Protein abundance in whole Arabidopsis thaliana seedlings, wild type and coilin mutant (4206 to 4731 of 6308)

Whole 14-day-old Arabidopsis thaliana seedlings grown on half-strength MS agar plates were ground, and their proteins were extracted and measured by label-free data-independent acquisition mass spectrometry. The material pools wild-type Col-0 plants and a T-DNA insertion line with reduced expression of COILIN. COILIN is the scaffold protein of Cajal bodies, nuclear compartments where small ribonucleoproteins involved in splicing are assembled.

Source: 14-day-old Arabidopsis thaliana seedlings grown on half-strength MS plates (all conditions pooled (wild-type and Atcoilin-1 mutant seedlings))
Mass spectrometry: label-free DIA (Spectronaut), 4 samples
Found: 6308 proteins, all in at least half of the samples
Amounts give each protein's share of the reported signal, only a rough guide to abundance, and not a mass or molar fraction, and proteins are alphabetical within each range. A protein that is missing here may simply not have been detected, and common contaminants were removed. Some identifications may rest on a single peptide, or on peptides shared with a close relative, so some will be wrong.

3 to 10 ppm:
Adenylate kinase isoenzyme 6 homolog (AAK6); Putative calcium-transporting ATPase 11, plasma membrane-type (ACA11); Protein AE7 (AE7); Protein AUXIN SIGNALING F-BOX 3 (AFB3); AFP homolog 2 (AFPH2); AT-hook motif nuclear-localized protein 13 (AHL13); NADPH-dependent aldo-keto reductase, chloroplastic (AKR4C9); Aldehyde dehydrogenase family 3 member F1 (ALDH3F1); Acyl-acyl carrier protein thioesterase ATL3, chloroplastic (ALT3); Allene oxide cyclase 3, chloroplastic (AOC3); GDSL esterase/lipase APG (APG); Protein ANTHESIS POMOTING FACTOR 1 (APRF1); Acireductone dioxygenase 2 (ARD2); AT-rich interactive domain-containing protein 3 (ARID3); Actin-related protein 2/3 complex subunit 4 (ARPC4); Two-component response regulator ARR1 (ARR1); Amidophosphoribosyltransferase 1, chloroplastic (ASE1).
Germin-like protein subfamily 2 member 2 (At1g02335); Uncharacterized protein (At1g03210); Uncharacterized TPR repeat-containing protein At1g05150 (At1g05150); Uncharacterized protein At1g05320 (At1g05320); AT1G09500 protein (At1g09500); F3F19.21 protein (At1g13190); At1g13730 (At1g13730); F7A19.25 protein (At1g14170); Large ribosomal subunit protein mL46 (At1g14620); Coatomer subunit zeta (At1g15370); Serine-threonine kinase receptor-associated protein (At1g15470); (thale cress) hypothetical protein (At1g16810); Small ribosomal subunit protein mS29 (At1g16870); Thaumatin-like protein (At1g18250); DNA polymerase epsilon catalytic subunit A (At1g19530); At1g19690 (At1g19690); Calponin-like domain protein (At1g20970).
(thale cress) hypothetical protein (At1g21090); AT1G21660 protein (At1g21660); Probable protein phosphatase 2C 9 (At1g22280); Polynucleotide adenylyltransferase family protein (At1g22660); F5O8.30 protein (At1g23750); AT1G25260.1; ARM repeat superfamily protein (At1g26170); GYF domain-containing protein (At1g27430); AT1G27540.1; Ubiquitin system component Cue protein (At1g27752); Probable methyltransferase PMT24 (At1g29470); N-acetyl-D-glucosamine kinase (At1g30540); Berberine bridge enzyme-like 11 (At1g30730); CTP synthase (At1g30820); Patatin (At1g33270); Leucine-rich repeat (LRR) family protein (At1g33600); (thale cress) hypothetical protein (At1g47820).
Nucleolar GTP-binding protein 1 (At1g50920); CREG-like beta-barrel domain-containing protein (At1g51560); Malectin-like domain-containing protein (At1g51840); AT1G53165.1; AT1G54090.1; WAS/WASL-interacting family protein (At1g55160); non-specific serine/threonine protein kinase (At1g56145); (thale cress) hypothetical protein (At1g59520); Probable aldo-keto reductase 3 (At1g60690); Uncharacterized protein At1g63310 (At1g63310); AT1G64370.1; Uncharacterized protein (At1g66080); RanBP2-type zinc finger protein At1g67325 (At1g67325); Glycine-rich protein (At1g67870); Probable 3-hydroxyisobutyrate dehydrogenase-like 2, mitochondrial (At1g71170); Pathogenesis-related thaumatin superfamily protein (At1g73620); CCHC-type domain-containing protein (At1g75560).
Endoglucanase 10 (At1g75680); Thioredoxin-like fold domain-containing protein (At1g76020); Probable eukaryotic translation initiation factor 5-2 (At1g77840); J domain-containing protein (At1g77930); AT1G78880.1; Pentatricopeptide repeat-containing protein At1g80270, mitochondrial (At1g80270); At1g80930/F23A5_23 (At1g80930); Putative clathrin assembly protein At2g01600 (At2g01600); Zinc finger CCCH domain-containing protein 17 (At2g02160); Glucose-inhibited division family A protein (At2g13440); Uncharacterized protein (At2g16460); AT2G17930.1; Protein phosphatase 2C and cyclic nucleotide-binding/kinase domain-containing protein (At2g20050/At2g20040); At2g20330/F11A3.12 (At2g20330); Ribosomal RNA-processing protein 40 (At2g25355); (thale cress) hypothetical protein (At2g25800); LRR repeats and ubiquitin-like domain-containing protein At2g30105 (At2g30105).
Expressed protein (At2g30710); Putative GTP-binding protein (At2g31060); Protein kinase domain-containing protein (At2g31800); Uncharacterized protein At2g32170 (At2g32170); Uncharacterized protein (At2g34310); Outer envelope membrane protein 7 (At2g34585); DExH-box ATP-dependent RNA helicase DExH1 (At2g35920); Large ribosomal subunit protein mL102 (rPPR5) (At2g37230); Uncharacterized protein At2g39795, mitochondrial (At2g39795); AT2G40120.1; At2g40980 (At2g40980); Alcohol dehydrogenase transcription factor Myb/SANT-like family protein (At2g44730); Probable pre-mRNA-splicing factor ATP-dependent RNA helicase DEAH3 (At2g47250); Ribosome-recycling factor, chloroplastic (At3g01800); NAD(P)-binding Rossmann-fold superfamily protein (At3g01980); tRNA (guanine(26)-N(2))-dimethyltransferase 2 (At3g02320); Small ribosomal subunit protein mS80 (rPPR6) (At3g02650).
Uncharacterized protein At3g03340 (At3g03340); Pseudouridine synthase family protein (At3g04820); Ribosomal protein L12/ ATP-dependent Clp protease adaptor protein ClpS family protein (At3g06040); NADH dehydrogenase [ubiquinone] 1 alpha subcomplex subunit 8-A (At3g06310); AT3G06670.1; AT3G06820.2; Alba DNA/RNA-binding protein (At3g07030); NADH dehydrogenase [ubiquinone] 1 alpha subcomplex subunit 1 (At3g08610); 8-amino-7-oxononanoate synthase (At3g09050); AT3G11070.1; (thale cress) hypothetical protein (At3g11800); Calcium load-activated calcium channel (At3g12030); Zinc finger CCCH domain-containing protein 36 (At3g12130); AT3G12480.1; RNA binding (RRM/RBD/RNP motifs) family protein (At3g12640); Endoplasmic reticulum transmembrane protein (At3g17780); (thale cress) hypothetical protein (At3g18050).
Dipeptide epimerase (At3g18270); Dem protein (At3g19240); Putative WD-repeat protein (At3g21540); Elongation factor-like 1 (At3g22980); RNA recognition motif (RRM)-containing protein (At3g23900); Non-lysosomal glucosylceramidase (At3g24180); AT3G25820 protein (At3g25820); Probable pre-mRNA-splicing factor ATP-dependent RNA helicase DEAH5 (At3g26560); AT3g28220/T19D11_3 (At3g28220); Methyltransferase (At3g28460); E3 UFM1-protein ligase 1 homolog (At3g46220); (thale cress) hypothetical protein (At3g47610); AT3G52660.1; (thale cress) hypothetical protein (At3g55290); tRNA (guanine(37)-N(1))-methyltransferase 1 (At3g56120); AT3G58110.1; F-box protein At3g58530 (At3g58530).
(thale cress) hypothetical protein (At3g58660); AT3G59820.1; Pectin lyase-like superfamily protein (At3g61490); Putative zinc-finger protein (At3g62240); NAD(P)-binding Rossmann-fold superfamily protein (At4g00560); Uncharacterized protein At4g01290 (At4g01290); Uncharacterized protein At4g02480 (At4g02480); Uncharacterized protein (At4g03150); AT4G08310 protein (At4g08310); TPR8 (At4g08320); AT4G10030.1; At4g13612 (At4g13615); AT4G14060.1; Uncharacterized protein At4g14100 (At4g14100); Probable methyltransferase PMT3 (At4g14360); (thale cress) hypothetical protein (At4g14930); (thale cress) hypothetical protein (At4g16710).
AT4G16770 protein (At4g16770); Probable enoyl-CoA hydratase 2, mitochondrial (At4g16800); GD3B (At4g20720); SWIB complex BAF60b domain-containing protein (At4g22360); Phosphorylase superfamily protein (At4g24350); Probable pectate lyase 18 (At4g24780); At4g25660 (At4g25660); PPPDE domain-containing protein (At4g25680); Large ribosomal subunit protein uL22c (At4g28360); AT4G29520.1; DUF1997 family protein, putative (DUF1997) (At4g31115); AT4G32605 protein (At4g32605); Vacuolar-processing enzyme gamma-isozyme (At4g32940); Dem-like protein (At4g33400); Glucan endo-1,3-beta-glucosidase 7 (At4g34480); Small ribosomal subunit protein mL103 (rPPR7) (At4g36680); AT4G37160.1.
AT5g01210/F7J8_190 (At5g01210); Carbohydrate-binding-like fold (At5g01260); J domain-containing protein (At5g01390); HXXXD-type acyl-transferase family protein (At5g02890); Putative ion channel POLLUX-like 1 (At5g02940); (thale cress) hypothetical protein (At5g04440); ARM repeat superfamily protein (At5g06120); AT5G06260.1; Aspartyl protease family protein At5g10770 (At5g10770); AT5G11480.1; (thale cress) hypothetical protein (At5g12320); Coiled-coil domain-containing protein SCD2 (At5g13260); Auxin-responsive GH3 family protein (At5g13360); tRNA (adenine(58)-N(1))-methyltransferase (At5g14600); Uncharacterized protein At5g14720 (At5g14720); Small ribosomal subunit protein mS81 (rPPR8) (At5g15980); 3-oxo-5-alpha-steroid 4-dehydrogenase family protein (At5g16010).
AT5G17070.1; AT5G17440.1; AT5G17910.1; GDSL esterase/lipase At5g18430 (At5g18430); Uncharacterized protein At5g22120 (At5g22120); Histone H2B.10 (At5g22880); (thale cress) hypothetical protein (At5g23400); Uncharacterized protein At5g23680 (At5g23680); Pre-rRNA-processing protein TSR2 (At5g27990); RRM domain-containing protein (At5g32450); ENHANCED DISEASE RESISTANCE protein (DUF1336) (At5g35180); BRISC and BRCA1-A complex member 2 (At5g42470); Beta-1,3-glucanase-like protein (At5g42720); GST C-terminal domain-containing protein (AT5G44000); AT5g45020/K21C13_21 (At5g45020); E3 ubiquitin ligase PQT3-like (At5g47430); Putative MO25-like protein At5g47540 (At5g47540).
Pectin lyase-like superfamily protein (At5g49215); Uncharacterized protein At5g49930 (At5g49930); AT5G50310.1; Exocyst subunit Exo70 family protein (At5g50380); Fe2OG dioxygenase domain-containing protein (At5g51880); Large ribosomal subunit protein bL9c (At5g53070); Polypyrimidine tract-binding protein homolog 2 (At5g53180); AT5G54100.1; AT5G54870.1; Zinc finger CCCH domain-containing protein 64 (At5g56900); Cytochrome c oxidase, subunit Vib family protein (At5g58005); E3 ubiquitin-protein ligase listerin (At5g58410); Probable NAD(P)H dehydrogenase (quinone) FQR1-like 3 (At5g58800); Elongin-C (At5g59140); Protein transport protein Sec61 subunit beta (At5g60460); GDSL esterase/lipase At5g62930 (At5g62930); AT5G63060.1.
UPF0235 protein At5g63440 (At5g63440); Uncharacterized protein At5g64816 (At5g64816); starch synthase (At5g65685); PI-PLC X domain-containing protein At5g67130 (At5g67130); Ubiquitin-like modifier-activating enzyme atg7 (ATG7); NADPH--cytochrome P450 reductase 2 (ATR2); Defensin-like protein 193 (ATTI2); Serine/threonine protein phosphatase 2A 57 kDa regulatory subunit B' beta isoform (B'BETA); Beta-amylase 6 (BAM6); E3 ubiquitin ligase BIG BROTHER-related (BBR); Branched-chain-amino-acid aminotransferase 2, chloroplastic (BCAT2); Beta-galactosidase 3 (BGAL3); Beta-glucosidase 15 (BGLU15); Beta-glucosidase 16 (BGLU16); Serine/threonine-protein kinase 12 (BHP); Brefeldin A-inhibited guanine nucleotide-exchange protein 2 (BIG2); Bifunctional dethiobiotin synthetase/7,8-diamino-pelargonic acid aminotransferase, mitochondrial (BIO3-BIO1).
Inactive LRR receptor-like serine/threonine-protein kinase BIR2 (BIR2); ATP-dependent helicase BRM (BRM); Callose synthase 9 (CALS9); Calmodulin-binding transcription activator 2 (CAMTA2); Protein C2-DOMAIN ABA-RELATED 10 (CAR10); Receptor-like cytoplasmic kinase 1 (CARK1); Calcineurin B-like protein 3 (CBL3/CBL2); Protein COFACTOR ASSEMBLY OF COMPLEX C SUBUNIT B CCB1, chloroplastic (CCB1); Carbon catabolite repressor protein 4 homolog 4 (CCR4-4); Vacuolar fusion protein CCZ1 homolog B (CCZ1B); Cyclin-dependent kinase C-2 (CDKC-2); Chitin elicitor receptor kinase 1 (CERK1); ESCRT-related protein CHMP1B (CHMP1B); Probable choline kinase 1 (CK1); Putative casein kinase II subunit beta-4 (CKB4); Casein kinase 1-like protein 3 (CKL3); Chorismate mutase 1, chloroplastic (CM1).
Conserved oligomeric Golgi complex subunit 3 (COG3); Conserved oligomeric Golgi complex subunit 4 (COG4); Conserved oligomeric Golgi complex subunit 6 (COG6); Cytochrome c oxidase subunit 6a, mitochondrial (COX6A); Calcium-dependent protein kinase 5 (CPK5); Protein CHAPERONE-LIKE PROTEIN OF POR1, chloroplastic (CPP1); Cysteine-rich receptor-like protein kinase 25 (CRK25); Protein CHLORORESPIRATORY REDUCTION 7, chloroplastic (CRR7); Prolycopene isomerase, chloroplastic (CRTISO); Protein CROWDED NUCLEI 3 (CRWN3); Cryptochrome-2 (CRY2); Cryptochrome DASH, chloroplastic/mitochondrial (CRYD); Chloroplast sensor kinase, chloroplastic (CSK); Cellulose synthase-like protein E1 (CSLE1); COP9 signalosome complex subunit 8 (CSN8); Probable carboxylesterase 8 (CXE8); Peptidyl-prolyl cis-trans isomerase CYP40 (CYP40).
Cytochrome P450 71B7 (CYP71B7); Cysteine proteinase inhibitor 1 (CYS1); mRNA-decapping enzyme subunit 2 (DCP2); FHA domain-containing protein DDL (DDL); Trihelix transcription factor DF1 (DF1); Deoxyhypusine synthase (DHS); Calcium-transporting ATPase 4, endoplasmic reticulum-type (ECA4); Enoyl-CoA delta isomerase 1, peroxisomal (ECI1); Protein EDS1 (EDS1); Probable zinc metalloprotease EGY2, chloroplastic (EGY2); Phenylacetaldehyde synthase (ELI5); Elongator complex protein 1 (ELP1); Protein EMSY-LIKE 1 (EML1); DnaJ protein ERDJ2A (ERDJ2A); Expansin-like B1 (EXLB1); Expansin-B3 (EXPB3); Frataxin, mitochondrial (FH).
FIP1[V]-like protein (FIPS5); Peptidyl-prolyl cis-trans isomerase FKBP43 (FKBP43); Dihydroneopterin aldolase 1 (FOLB1); Flowering time control protein FPA (FPA); FT-interacting protein 4 (FTIP4); Probable inactive ATP-dependent zinc metalloprotease FTSHI 4, chloroplastic (FTSHI4); Alpha-L-fucosidase 3 (FXG1); UDP-glucuronate 4-epimerase 5 (GAE5); Thioredoxin M3, chloroplastic (GAT1); Glutamyl-tRNA(Gln) amidotransferase subunit C, chloroplastic/mitochondrial (GATC); Guanine nucleotide-binding protein subunit beta (GB1); G-box-binding factor 1 (GBF1); Granule-bound starch synthase 1, chloroplastic/amyloplastic (GBSS1); GLABROUS1 enhancer-binding protein-like (GEBPL); Gamma-glutamyl hydrolase 1 (GGH1); Guanylate kinase 3, chloroplastic (GK3); Acyltransferase GLAUCE (GLC).
ARF guanine-nucleotide exchange factor GNOM (GN); ARF guanine-nucleotide exchange factor GNL1 (GNL1); Golgi SNAP receptor complex member 1-2 (GOS12); Protein GRIP (GRIP); DnaJ homolog subfamily C GRV2 (GRV2); L-gulonolactone oxidase 5 (GULLO5); Histone deacetylase 14, chloroplastic (HDA14); DExH-box ATP-dependent RNA helicase DExH10 (HEN2); Hypersensitive-induced response protein 4 (HIR4); High mobility group B protein 5 (HMGB5); Protein HOTHEAD (HTH); Protein-tyrosine-phosphatase IBR5 (IBR5); Inosine-5'-monophosphate dehydrogenase 1 (IMPDH); Alkaline/neutral invertase A, mitochondrial (INVA); Probable alkaline/neutral invertase B (INVB); Type II inositol polyphosphate 5-phosphatase 15 (IP5P15); Isopentenyl phosphate kinase (IPK).
Inositol polyphosphate multikinase beta (IPK2b); Protein IQ-DOMAIN 28 (IQD28); Probable serine/threonine protein kinase IREH1 (IREH1); Jacalin-related lectin 8 (JAL8); Jasmonate-induced oxygenase 2 (JOX2); Protein KAKU4 (KAKU4); 3-deoxy-manno-octulosonate cytidylyltransferase, mitochondrial (KDSB); K(+) efflux antiporter 2, chloroplastic (KEA2); RNA polymerase II transcriptional coactivator KELP (KELP); Kinesin-like protein KIN-13B (KIN13B); SNF1-related protein kinase regulatory subunit beta-2 (KINB2); Kunitz trypsin inhibitor 1 (KTI1); Laccase-3 (LAC3); Laccase-7 (LAC7); Long chain acyl-CoA synthetase 3 (LACS3); La-related protein 6B (LARP6B); Leucine carboxyl methyltransferase 1 homolog (LCMT1).
Armadillo repeat-containing protein LFR (LFR); Photosystem I chlorophyll a/b-binding protein 5, chloroplastic (LHCA5); Lipoyl synthase, mitochondrial (LIP1); U4/U6 small nuclear ribonucleoprotein PRP4-like protein (LIS); Lon protease homolog 2, peroxisomal (LON2); Protein LOW PSII ACCUMULATION 1, chloroplastic (LPA1); 1-acyl-sn-glycerol-3-phosphate acyltransferase LPAT1, chloroplastic (LPAT1); Multicopper oxidase LPR2 (LPR2); Probable leucine-rich repeat receptor-like serine/threonine-protein kinase At3g14840 (LRR-RLK); Leucine-rich repeat extensin-like protein 3 (LRX3); Protein LIGHT-DEPENDENT SHORT HYPOCOTYLS 10 (LSH10); Sm-like protein LSM6A (LSM6A); Non-specific lipid transfer protein GPI-anchored 16 (LTPG16); LysM domain-containing GPI-anchored protein 3 (LYM3); Protein transport protein SEC16A homolog (MAG5); N-alpha-acetyltransferase MAK3 (MAK3); Transcription factor MAMYB (MAMYB).
Multiprotein-bridging factor 1b (MBF1B); DNA replication licensing factor MCM2 (MCM2); DNA replication licensing factor MCM6 (MCM6); Membrane protein of ER body-like protein (MEBL); Elongation factor G-2, mitochondrial (MEFG2); Monogalactosyldiacylglycerol synthase 1, chloroplastic (MGD1); Mitogen-activated protein kinase kinase 5 (MKK5); MOB kinase activator-like 1B (MOB1B/MOB1A); Mitogen-activated protein kinase 8 (MPK8); Magnesium transporter MRS2-11, chloroplastic (MRS2-11); Monosaccharide-sensing protein 1 (MSSP1); Transcription termination factor MTERF8, chloroplastic (MTERF8); Protein NAP1 (NAP1); Protein NBR1 homolog (NBR1); Small ribosomal subunit protein mS77 (rPPR2) (NFD5); Sodium/proton antiporter 1 (NHD1); Probable nucleolar protein 5-1 (NOP5-1).
Protein NRT1/ PTR FAMILY 2.10 (NPF2.10); Thiohydroximate-O-sulfate sulfur/sulfate-lyase (nitrile-forming) NSP3 (NSP3); Nuclear pore complex protein NUP43 (NUP43); Nuclear pore complex protein NUP58 (NUP58); Outer envelope pore protein 37, chloroplastic (OEP37); Outer envelope protein 64, chloroplastic (OEP64); Prolyl 4-hydroxylase 2 (P4H2); Proteasome activator subunit 4 (PA200); Polyadenylate-binding protein 1 (PABN1); Pectin acetylesterase 4 (PAE4/PAE5); Phosphatidate phosphatase PAH2 (PAH2); Phenylalanine ammonia-lyase 2 (PAL2); Pheophorbide a oxygenase, chloroplastic (PAO); Purple acid phosphatase 10 (PAP10); Probable inactive purple acid phosphatase 29 (PAP29); Patellin-5 (PATL5); Protein unc-13 homolog (PATROL1).
Proteasome subunit beta type-3-B (PBC2); Pentatricopeptide repeat-containing protein At2g15690, mitochondrial (PCMP-H66); WD repeat-containing protein PCN (PCN); Protein disulfide-isomerase 5-1 (PDIL5-1); [Pyruvate dehydrogenase (acetyl-transferring)] kinase, mitochondrial (PDK); PWWP domain-containing protein 2 (PDP2); Peroxidase 44 (PER44); Peroxidase 52 (PER52); Peroxidase 54 (PER54); Peroxidase 62 (PER62); Pescadillo homolog (PES); Peroxisome biogenesis protein 19-2 (PEX19-2); Protein PHOX3 (PHOX3); Protein PHOX4 (PHOX4); Inorganic phosphate transporter 2-1, chloroplastic (PHT2-1); Plant intracellular Ras-group-related LRR protein 4 (PIRL4); CHD3-type chromatin-remodeling factor PICKLE (PKL).
Phospholipase D gamma 1 (PLDGAMMA1); Patatin-like protein 2 (PLP2); Thioredoxin domain-containing protein PLP3A (PLP3A); Probable pinoresinol-lariciresinol reductase 3 (PLR3); Pectinesterase 31 (PME31); Probable pectinesterase/pectinesterase inhibitor 35 (PME35); Probable pectinesterase/pectinesterase inhibitor 46 (PME46); Photosynthetic NDH subunit of subcomplex B 3, chloroplastic (PNSB3); Proteinaceous RNase P 1, chloroplastic/mitochondrial (PRORP1); Peroxiredoxin-2D (PRXIID/PRXIIC); Protein PsbN (psbN); Phytoene synthase 1, chloroplastic (PSY1); Protein PTST homolog 3, chloroplastic (PTST); Phosphoribosylglycinamide formyltransferase, chloroplastic (PUR3); Formyltetrahydrofolate deformylase 1, mitochondrial (PURU1); Plant UBX domain-containing protein 11 (PUX11); Plant UBX domain-containing protein 13 (PUX13).
Vesicle-associated protein 1-1 (PVA11); GPN-loop GTPase QQT2 (QQT2); Ras-related protein RABA1d (RABA1D); Ras-related protein RABA1e (RABA1E); Ras-related protein RABA2a (RABA2A); Ras-related protein RABB1b (RABB1B); Ras-related protein RABD1 (RABD1); RAP domain-containing protein, chloroplastic (RAP); Transcription initiation factor IIF subunit alpha (RAP74); Protein RETICULATA, chloroplastic (RE); Cytoplasmic 60S subunit biogenesis factor REI1 homolog 1 (REIL1); Cytoplasmic 60S subunit biogenesis factor REI1 homolog 2 (REIL2); Rab escort protein 1 (REP); Replication factor C subunit 4 (RFC4); E3 ubiquitin-protein ligase RGLG1 (RGLG1); DEAD-box ATP-dependent RNA helicase 14 (RH14); DEAD-box ATP-dependent RNA helicase 24 (RH24).
DEAD-box ATP-dependent RNA helicase 42 (RH42); DEAD-box ATP-dependent RNA helicase 5 (RH5); DEAD-box ATP-dependent RNA helicase 50 (RH50); FAD synthetase 2, chloroplastic (RIBF2); Protein RISC-INTERACTING CLEARING 3'-5' EXORIBONUCLEASE 2 (RICE2); 18S rRNA (guanine-N(7))-methyltransferase RID2 (RID2); Probable inactive receptor kinase At1g48480 (RKL1); Protein RADIALIS-like 2 (RL2); Disease resistance protein RLM3 (RLM3); Protein RMD5 homolog (RMD5); Replication protein A 32 kDa subunit A (RPA2A); Probable ribose-5-phosphate isomerase 2 (RPI2); Large ribosomal subunit protein uL2mz, N-terminal part (RPL2-N); Large ribosomal subunit protein eL39z/eL39x (RPL39A); Disease resistance RPP13-like protein 4 (RPP13L4); Small ribosomal subunit protein uS4y (RPS9C); Root phototropism protein 2 (RPT2).
Arabinosyltransferase RRA3 (RRA3); Exosome complex component RRP4 homolog (RRP4); Exosome complex exonuclease RRP44 homolog A (RRP44A); Serine/arginine-rich splicing factor RSZ21 (RSZ21); Serine acetyltransferase 5 (SAT5); Subtilisin-like protease SBT2.3 (SBT2.3); Sister-chromatid cohesion protein 3 (SCC3); Succinate dehydrogenase assembly factor 2, mitochondrial (SDHAF2); 25.3 kDa vesicle transport protein SEC22-1 (SEC221); Chromatin remodeling protein SHL (SHL); Probable sucrose-phosphatase 3b (SPP3B); Serine protease SPPA, chloroplastic (SPPA); FACT complex subunit SPT16 (SPT16); Serine/threonine-protein kinase SRK2B (SRK2B); Signal recognition particle 14 kDa protein (SRP14); Signal recognition particle 19 kDa protein (SRP19); Protein STRICTOSIDINE SYNTHASE-LIKE 10 (SSL10).
FACT complex subunit SSRP1 (SSRP1); Thiosulfate sulfurtransferase 18 (STR18); Serine/threonine-protein kinase STY8 (STY8); Sucrose transport protein SUC1 (SUC1); SUPPRESSOR-OF-WHITE-APRICOT/SURP RNA-binding domain containing protein 1 (SWAP1); Synaptotagmin-5 (SYT5); Transcription factor TCP22 (TCP22); Transcription factor TCP8 (TCP8); TPR repeat-containing thioredoxin TDX (TDX); Tubulin-folding cofactor B (TFCB); Tubulin-folding cofactor E (TFCE); Hydroxyethylthiazole kinase (THIM); THO complex subunit 5B (THO5B); THO complex subunit 6 (THO6); Transmembrane 9 superfamily member 7 (TMN7); TOM1-like protein 5 (TOL5); TOM1-like protein 6 (TOL6).
Mitochondrial import receptor subunit TOM20-3 (TOM20-3); Probable serine/threonine-protein phosphatase 2A regulatory subunit B'' subunit TON2 (TON2); Serine/threonine-protein phosphatase PP1 isozyme 1 (TOPP1); Two pore calcium channel protein 1 (TPC1); Topless-related protein 1 (TPR1); Probable alpha,alpha-trehalose-phosphate synthase [UDP-forming] 11 (TPS11); Alpha,alpha-trehalose-phosphate synthase [UDP-forming] 5 (TPS5); UBP1-associated protein 2A (UBA2A); UBP1-associated protein 2B (UBA2B); Ubiquitin carboxyl-terminal hydrolase 24 (UBP24); Ubiquitin-conjugating enzyme E2 variant 1A (UEV1A); UDP-glucosyl transferase 73B2 (UGT73B2); UDP-glycosyltransferase 73C5 (UGT73C5); UDP-glycosyltransferase 75C1 (UGT75C1); UDP-glycosyltransferase 86A2 (UGT86A2); UDP-glycosyltransferase 89A2 (UGT89A2); Uridine/cytidine kinase UKL1, chloroplastic (UKL2).
Urease (URE); Uridine nucleosidase 1 (URH1); Probable uridine nucleosidase 2 (URH2); Mitochondrial outer membrane protein porin 4 (VDAC4); Transcription factor VIP1 (VIP1); Probable NOT transcription complex subunit VIP2 (VIP2); Vacuolar protein sorting-associated protein 24 homolog 1 (VPS24-1); Vacuolar protein sorting-associated protein 45 homolog (VPS45); Vacuolar protein sorting-associated protein 51 homolog (VPS51); Vacuolar protein sorting-associated protein 54, chloroplastic (VPS54); Vacuolar-sorting receptor 3 (VSR3); Tocopherol O-methyltransferase, chloroplastic (VTE4); Myosin-12 (XI-F); U3 snoRNP-associated protein-like YAO (YAO); Polynucleotide 3'-phosphatase ZDP (ZDP); Thymidylate kinase (ZEU1).